# COMM domain-containing protein 3 (COMMD3), Bos taurus

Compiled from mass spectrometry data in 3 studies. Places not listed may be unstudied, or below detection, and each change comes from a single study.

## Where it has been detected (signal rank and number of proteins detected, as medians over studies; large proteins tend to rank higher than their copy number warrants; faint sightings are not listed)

kidney  rank 1900 of 5200 (1 study)
submandibular gland  rank 2000 of 3100 (1 study)
testis  rank 3000 of 4400 (1 study)